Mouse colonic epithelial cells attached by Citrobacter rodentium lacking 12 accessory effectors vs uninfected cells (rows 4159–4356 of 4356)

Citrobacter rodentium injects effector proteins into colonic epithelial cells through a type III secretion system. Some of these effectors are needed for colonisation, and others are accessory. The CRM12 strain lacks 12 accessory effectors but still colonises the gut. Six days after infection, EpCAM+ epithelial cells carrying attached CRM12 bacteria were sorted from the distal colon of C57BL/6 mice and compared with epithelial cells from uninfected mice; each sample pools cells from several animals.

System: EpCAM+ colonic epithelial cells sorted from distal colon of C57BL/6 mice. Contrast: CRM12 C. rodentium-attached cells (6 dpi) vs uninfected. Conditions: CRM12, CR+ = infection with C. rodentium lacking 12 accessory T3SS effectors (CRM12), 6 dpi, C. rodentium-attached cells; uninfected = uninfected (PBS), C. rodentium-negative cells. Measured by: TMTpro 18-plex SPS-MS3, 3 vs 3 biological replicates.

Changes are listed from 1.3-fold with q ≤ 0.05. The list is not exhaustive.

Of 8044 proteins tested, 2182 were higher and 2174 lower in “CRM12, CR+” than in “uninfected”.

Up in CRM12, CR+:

| Gene | Description | Fold change | Same direction in |
| --- | --- | --- | --- |
| Acsl5 | Long-chain-fatty-acid--CoA ligase 5 | 1.3x | 3/3 |
| Sf3b1 | Splicing factor 3B subunit 1 | 1.3x | 3/3 |
| Pgap1 | GPI inositol-deacylase | 1.3x | 3/3 |
| St14 | Suppressor of tumorigenicity 14 protein homolog | 1.3x | 3/3 |
| Tnrc18 | Trinucleotide repeat-containing gene 18 protein | 1.3x | 3/3 |
| Bcas2 | Pre-mRNA-splicing factor SPF27 | 1.3x | 3/3 |
| Plekha8 | Pleckstrin homology domain-containing family A member 8 | 1.3x | 3/3 |
| Golt1b | Vesicle transport protein GOT1B | 1.3x | 3/3 |
| Kti12 | Protein KTI12 homolog | 1.3x | 3/3 |
| Kdm6a | Lysine-specific demethylase 6A | 1.3x | 3/3 |
| Sema4a | Semaphorin-4A | 1.3x | 3/3 |
| Polr3e | DNA-directed RNA polymerase III subunit RPC5 | 1.3x | 3/3 |
| Rhbdf2 | Inactive rhomboid protein 2 | 1.3x | 3/3 |
| Mgat1 | Alpha-1,3-mannosyl-glycoprotein 2-beta-N-acetylglucosaminyltransferase | 1.3x | 3/3 |
| Fzr1 | Fizzy-related protein homolog | 1.3x | 3/3 |
| Cwc15 | Spliceosome-associated protein CWC15 homolog | 1.3x | 3/3 |
| Ctnnbl1 | Beta-catenin-like protein 1 | 1.3x | 3/3 |
| Tmem62 | Transmembrane protein 62 | 1.3x | 3/3 |
| Brd7 | Bromodomain-containing protein 7 | 1.3x | 3/3 |
| Ppie | Peptidyl-prolyl cis-trans isomerase E | 1.3x | 3/3 |
| Safb2 | Scaffold attachment factor B2 | 1.3x | 3/3 |
| Gpatch1 | G patch domain-containing protein 1 | 1.3x | 3/3 |
| Rnf6 | E3 ubiquitin-protein ligase RNF6 | 1.3x | 3/3 |
| Ints8 | Integrator complex subunit 8 | 1.3x | 3/3 |
| Strn3 | Striatin-3 | 1.3x | 3/3 |
| Pld3 | 5'-3' exonuclease PLD3 | 1.3x | 3/3 |
| Taf6 | Transcription initiation factor TFIID subunit 6 | 1.3x | 3/3 |
| Ranbp2 | E3 SUMO-protein ligase RanBP2 | 1.3x | 3/3 |
| Taf5 | Transcription initiation factor TFIID subunit 5 | 1.3x | 3/3 |
| Ccdc137 | Coiled-coil domain-containing protein 137 | 1.3x | 3/3 |
| Pcyox1l | Prenylcysteine oxidase 1-like | 1.3x | 3/3 |
| Scnn1a | Epithelial sodium channel subunit alpha | 1.3x | 3/3 |
| Ankle2 | Ankyrin repeat and LEM domain-containing protein 2 | 1.3x | 3/3 |
| Jmjd1c | Probable JmjC domain-containing histone demethylation protein 2C | 1.3x | 3/3 |
| Ints11 | Integrator complex subunit 11 | 1.3x | 3/3 |
| Phf6 | PHD finger protein 6 | 1.3x | 3/3 |
| Crebbp | Histone lysine acetyltransferase CREBBP | 1.3x | 3/3 |
| Galnt6 | Polypeptide N-acetylgalactosaminyltransferase 6 | 1.3x | 3/3 |
| Ints15 | Integrator complex subunit 15 | 1.3x | 3/3 |
| Suz12 | Polycomb protein Suz12 | 1.3x | 3/3 |
| Ints6 | Integrator complex subunit 6 | 1.3x | 3/3 |
| Scaf1 | Splicing factor, arginine/serine-rich 19 | 1.3x | 3/3 |
| Malsu1 | Mitochondrial assembly of ribosomal large subunit protein 1 | 1.3x | 3/3 |
| Polr2a | DNA-directed RNA polymerase II subunit RPB1 | 1.3x | 3/3 |
| Pomk | Protein O-mannose kinase | 1.3x | 3/3 |
| Dhx30 | ATP-dependent RNA helicase DHX30 | 1.3x | 3/3 |
| Fgd3 | FYVE, RhoGEF and PH domain-containing protein 3 | 1.3x | 3/3 |
| Luc7l | Putative RNA-binding protein Luc7-like 1 | 1.3x | 3/3 |
| Kat6a | Histone acetyltransferase KAT6A | 1.3x | 3/3 |
| Mcat | Malonyl-CoA-acyl carrier protein transacylase, mitochondrial | 1.3x | 3/3 |
| Gxylt1 | Glucoside xylosyltransferase 1 | 1.3x | 3/3 |
| Oasl2 | 2'-5'-oligoadenylate synthase-like protein 2 | 1.3x | 3/3 |
| Pigu | GPI-anchor transamidase component PIGU | 1.3x | 3/3 |
| Cep131 | Centrosomal protein of 131 kDa | 1.3x | 3/3 |
| Ubn2 | Ubinuclein-2 | 1.3x | 3/3 |
| Znf830 | Zinc finger protein 830 | 1.3x | 3/3 |
| Suv39h2 | Histone-lysine N-methyltransferase SUV39H2 | 1.3x | 3/3 |
| Pkp4 | Plakophilin-4 | 1.3x | 3/3 |
| Rbm15 | RNA-binding protein 15 | 1.3x | 3/3 |
| St6gal1 | Beta-galactoside alpha-2,6-sialyltransferase 1 | 1.3x | 3/3 |
| Orc5 | Origin recognition complex subunit 5 | 1.3x | 3/3 |
| Atp11c | Phospholipid-transporting ATPase 11C | 1.3x | 3/3 |
| Cnpy3 | Protein canopy homolog 3 | 1.3x | 3/3 |
| Ints7 | Integrator complex subunit 7 | 1.3x | 3/3 |
| Zcchc8 | Zinc finger CCHC domain-containing protein 8 | 1.3x | 3/3 |
| Kiaa0319l | Dyslexia-associated protein KIAA0319-like protein | 1.3x | 3/3 |
| Zc3hav1 | Zinc finger CCCH-type antiviral protein 1 | 1.3x | 3/3 |
| Sf3b5 | Splicing factor 3B subunit 5 | 1.3x | 3/3 |
| Sptbn1 | Spectrin beta chain, non-erythrocytic 1 | 1.3x | 3/3 |
| Phf20l1 | PHD finger protein 20-like protein 1 | 1.3x | 3/3 |
| Foxd2 | Forkhead box protein D2 | 1.3x | 3/3 |
| Marchf3 | E3 ubiquitin-protein ligase MARCHF3 | 1.3x | 3/3 |
| Crnkl1 | Crooked neck-like protein 1 | 1.3x | 3/3 |
| Myo1b | Unconventional myosin-Ib | 1.3x | 3/3 |
| Fosl2 | Fos-related antigen 2 | 1.3x | 3/3 |
| Slc17a9 | Voltage-gated purine nucleotide uniporter SLC17A9 | 1.3x | 3/3 |
| Ptk7 | Inactive tyrosine-protein kinase 7 | 1.3x | 3/3 |
| Med12 | Mediator of RNA polymerase II transcription subunit 12 | 1.3x | 3/3 |
| Wdr83 | WD repeat domain-containing protein 83 | 1.3x | 3/3 |
| Phc2 | Polyhomeotic-like protein 2 | 1.3x | 3/3 |
| Rxylt1 | Ribitol-5-phosphate xylosyltransferase 1 | 1.3x | 3/3 |
| Bcap29 | B-cell receptor-associated protein 29 | 1.3x | 3/3 |
| Zw10 | Centromere/kinetochore protein zw10 homolog | 1.3x | 3/3 |
| Tmx1 | Thioredoxin-related transmembrane protein 1 | 1.3x | 3/3 |
| Rfc1 | Replication factor C subunit 1 | 1.3x | 3/3 |
| Rint1 | RAD50-interacting protein 1 | 1.3x | 3/3 |
| Fam241a | Uncharacterized protein FAM241A | 1.3x | 3/3 |
| Eif4g1 | Eukaryotic translation initiation factor 4 gamma 1 | 1.3x | 3/3 |
| Ahctf1 | Protein ELYS | 1.3x | 3/3 |
| Rab3b | Ras-related protein Rab-3B | 1.3x | 3/3 |
| Gtf2a1 | Transcription initiation factor IIA subunit 1 | 1.3x | 3/3 |
| Polr2d | DNA-directed RNA polymerase II subunit RPB4 | 1.3x | 3/3 |
| Rnpc3 | RNA-binding region-containing protein 3 | 1.3x | 3/3 |
| Met | Hepatocyte growth factor receptor | 1.3x | 3/3 |
| Nom1 | Nucleolar MIF4G domain-containing protein 1 | 1.3x | 3/3 |
| Pex11g | Peroxisomal membrane protein 11C | 1.3x | 3/3 |
| F5 | Coagulation factor V | 1.3x | 3/3 |
| Mterf4 | Transcription termination factor 4, mitochondrial | 1.3x | 3/3 |
| Dnmt3a | DNA (cytosine-5)-methyltransferase 3A | 1.3x | 3/3 |
| Gnptab | N-acetylglucosamine-1-phosphotransferase subunits alpha/beta | 1.3x | 3/3 |
| Tor4a | Torsin-4A | 1.3x | 3/3 |
| M6pr | Cation-dependent mannose-6-phosphate receptor | 1.3x | 3/3 |
| Mcm2 | DNA replication licensing factor MCM2 | 1.3x | 3/3 |

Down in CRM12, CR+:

| Symbol | Name | Fold change | Same direction in |
| --- | --- | --- | --- |
| Tom1l1 | TOM1-like protein 1 | 1.3x | 3/3 |
| Lemd2 | LEM domain-containing protein 2 | 1.3x | 3/3 |
| Dync1i2 | Cytoplasmic dynein 1 intermediate chain 2 | 1.3x | 3/3 |
| Znf618 | Zinc finger protein 618 | 1.3x | 3/3 |
| Aldh3a2 | Aldehyde dehydrogenase family 3 member A2 | 1.3x | 3/3 |
| Xpo1 | Exportin-1 | 1.3x | 3/3 |
| Atp5pd | ATP synthase peripheral stalk subunit d, mitochondrial | 1.3x | 3/3 |
| Vps45 | Vacuolar protein sorting-associated protein 45 | 1.3x | 3/3 |
| Rabgef1 | Rab5 GDP/GTP exchange factor | 1.3x | 3/3 |
| Epb41l4a | Band 4.1-like protein 4A | 1.3x | 3/3 |
| Stx4 | Syntaxin-4 | 1.3x | 3/3 |
| Borcs5 | BLOC-1-related complex subunit 5 | 1.3x | 3/3 |
| Tomm34 | Mitochondrial import receptor subunit TOM34 | 1.3x | 3/3 |
| Actr10 | Actin-related protein 10 | 1.3x | 3/3 |
| Atp5f1d | ATP synthase F(1) complex subunit delta, mitochondrial | 1.3x | 3/3 |
| Endod1 | Endonuclease domain-containing 1 protein | 1.3x | 3/3 |
| Man2b1 | Lysosomal alpha-mannosidase | 1.3x | 3/3 |
| Trim56 | E3 ubiquitin-protein ligase TRIM56 | 1.3x | 3/3 |
| Pcyox1 | Prenylcysteine oxidase 1 | 1.3x | 3/3 |
| Egln1 | Egl nine homolog 1 | 1.3x | 3/3 |
| Copg2 | Coatomer subunit gamma-2 | 1.3x | 3/3 |
| Arl6ip6 | ADP-ribosylation factor-like protein 6-interacting protein 6 | 1.3x | 3/3 |
| Ocrl | Inositol polyphosphate 5-phosphatase OCRL | 1.3x | 3/3 |
| Calm2 | Calmodulin-2 | 1.3x | 3/3 |
| Mfn2 | Mitofusin-2 | 1.3x | 3/3 |
| Srsf3 | Serine/arginine-rich splicing factor 3 | 1.3x | 3/3 |
| Ccdc97 | Coiled-coil domain-containing protein 97 | 1.3x | 3/3 |
| Clstn1 | Calsyntenin-1 | 1.3x | 3/3 |
| Atp1b1 | Sodium/potassium-transporting ATPase subunit beta-1 | 1.3x | 3/3 |
| Aifm2 | Ferroptosis suppressor protein 1 | 1.3x | 3/3 |
| Mep1b | Meprin A subunit beta | 1.3x | 3/3 |
| Anxa13 | Annexin A13 | 1.3x | 3/3 |
| Acyp2 | Acylphosphatase-2 | 1.3x | 3/3 |
| Mien1 | Migration and invasion enhancer 1 | 1.3x | 3/3 |
| Drg2 | Developmentally-regulated GTP-binding protein 2 | 1.3x | 3/3 |
| Rbm3 | RNA-binding protein 3 | 1.3x | 3/3 |
| Pan3 | PAN2-PAN3 deadenylation complex subunit Pan3 | 1.3x | 3/3 |
| Nptn | Neuroplastin | 1.3x | 3/3 |
| Abcb10 | ATP-binding cassette sub-family B member 10, mitochondrial | 1.3x | 3/3 |
| Ube2k | Ubiquitin-conjugating enzyme E2 K | 1.3x | 3/3 |
| Prkci | Protein kinase C iota type | 1.3x | 3/3 |
| Fdx1 | Adrenodoxin, mitochondrial | 1.3x | 3/3 |
| Rnf114 | E3 ubiquitin-protein ligase RNF114 | 1.3x | 3/3 |
| Myl12b | Myosin regulatory light chain 12B | 1.3x | 3/3 |
| Uqcr10 | Cytochrome b-c1 complex subunit 9 | 1.3x | 3/3 |
| Qrich1 | Transcriptional regulator QRICH1 | 1.3x | 3/3 |
| Rell1 | RELT-like protein 1 | 1.3x | 3/3 |
| Tmem94 | Transmembrane protein 94 | 1.3x | 3/3 |
| Nrdc | Nardilysin | 1.3x | 3/3 |
| Gipc2 | PDZ domain-containing protein GIPC2 | 1.3x | 3/3 |
| B3GNT2 | N-acetyllactosaminide beta-1,3-N-acetylglucosaminyltransferase 2 | 1.3x | 3/3 |
| Selenoo | Protein adenylyltransferase SelO, mitochondrial | 1.3x | 3/3 |
| Hoga1 | 4-hydroxy-2-oxoglutarate aldolase, mitochondrial | 1.3x | 3/3 |
| Srsf2 | Serine/arginine-rich splicing factor 2 | 1.3x | 3/3 |
| Isca1 | Iron-sulfur cluster assembly 1 homolog, mitochondrial | 1.3x | 3/3 |
| Exoc8 | Exocyst complex component 8 | 1.3x | 3/3 |
| Tp53bp2 | Apoptosis-stimulating of p53 protein 2 | 1.3x | 3/3 |
| Tubg1 | Tubulin gamma-1 chain | 1.3x | 3/3 |
| Tlk1 | Serine/threonine-protein kinase tousled-like 1 | 1.3x | 3/3 |
| Lin7c | Protein lin-7 homolog C | 1.3x | 3/3 |
| Aqp8 | Aquaporin-8 | 1.3x | 3/3 |
| Ilvbl | 2-hydroxyacyl-CoA lyase 2 | 1.3x | 3/3 |
| Sar1b | Small COPII coat GTPase SAR1B | 1.3x | 3/3 |
| Tubb6 | Tubulin beta-6 chain | 1.3x | 3/3 |
| Ass1 | Argininosuccinate synthase | 1.3x | 3/3 |
| Pus7 | Pseudouridylate synthase 7 homolog | 1.3x | 3/3 |
| Hars1 | Histidine--tRNA ligase, cytoplasmic | 1.3x | 3/3 |
| Uqcrc1 | Cytochrome b-c1 complex subunit 1, mitochondrial | 1.3x | 3/3 |
| Dhx58 | ATP-dependent RNA helicase DHX58 | 1.3x | 3/3 |
| Heatr5b | HEAT repeat-containing protein 5B | 1.3x | 3/3 |
| Psmb5 | Proteasome subunit beta type-5 | 1.3x | 3/3 |
| Cldn4 | Claudin-4 | 1.3x | 3/3 |
| Gng12 | Guanine nucleotide-binding protein G(I)/G(S)/G(O) subunit gamma-12 | 1.3x | 3/3 |
| Chp1 | Calcineurin B homologous protein 1 | 1.3x | 3/3 |
| Tnfaip8 | Tumor necrosis factor alpha-induced protein 8 | 1.3x | 3/3 |
| Trappc6b | Trafficking protein particle complex subunit 6B | 1.3x | 3/3 |
| Srsf9 | Serine/arginine-rich splicing factor 9 | 1.3x | 3/3 |
| Tbck | TBC domain-containing protein kinase-like protein | 1.3x | 3/3 |
| Bcar3 | Breast cancer anti-estrogen resistance protein 3 homolog | 1.3x | 3/3 |
| Opa1 | Dynamin-like GTPase OPA1, mitochondrial | 1.3x | 3/3 |
| Actn4 | Alpha-actinin-4 | 1.3x | 3/3 |
| Ado | 2-aminoethanethiol dioxygenase | 1.3x | 3/3 |
| Gmppa | Mannose-1-phosphate guanylyltransferase regulatory subunit alpha | 1.3x | 3/3 |
| Vps50 | Syndetin | 1.3x | 3/3 |
| Atp5mf | ATP synthase F(0) complex subunit f, mitochondrial | 1.3x | 3/3 |
| Trappc13 | Trafficking protein particle complex subunit 13 | 1.3x | 3/3 |
| Armc6 | Armadillo repeat-containing protein 6 | 1.3x | 3/3 |
| Irgq | Immunity-related GTPase family Q protein | 1.3x | 3/3 |
| Itch | E3 ubiquitin-protein ligase Itchy | 1.3x | 3/3 |
| Gstk1 | Glutathione S-transferase kappa 1 | 1.3x | 3/3 |
| Immp2l | Mitochondrial inner membrane protease subunit 2 | 1.3x | 3/3 |
| Hnrnpm | Heterogeneous nuclear ribonucleoprotein M | 1.3x | 3/3 |
| Myh9 | Myosin-9 | 1.3x | 3/3 |
| Tgfbi | Transforming growth factor-beta-induced protein ig-h3 | 1.3x | 3/3 |
| Ablim1 | Actin-binding LIM protein 1 | 1.3x | 3/3 |